# Fecal short-chain fatty acids in recurrent Clostridioides difficile infection after versus before fecal microbiota transplantation

Patients with recurrent Clostridioides difficile infection were treated with fecal microbiota transplantation, in which stool from a healthy donor is introduced into the patient's gut to restore a normal bacterial community. Short-chain fatty acids, which are products of bacterial fermentation, were measured in the patients' stool before and after the transplant.

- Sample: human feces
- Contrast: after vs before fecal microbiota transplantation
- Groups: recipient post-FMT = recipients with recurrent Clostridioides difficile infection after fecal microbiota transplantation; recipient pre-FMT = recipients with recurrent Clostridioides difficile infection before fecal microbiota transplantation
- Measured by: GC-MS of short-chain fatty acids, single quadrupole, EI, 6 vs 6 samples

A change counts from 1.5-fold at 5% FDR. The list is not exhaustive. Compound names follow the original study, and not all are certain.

Of 8 compounds tested, 1 was higher and none lower in “recipient post-FMT” than in “recipient pre-FMT”.

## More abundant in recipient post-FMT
metabolite	fold change	replicates agreeing
Valeric acid	2.7-fold	5/6

Valeric acid is the clearest change, rising after transplantation to levels closer to those of the healthy donors. Valerate is produced by anaerobic gut bacteria that are often lost after antibiotics, and it has been reported to inhibit growth of C. difficile. The rise was not seen in every patient.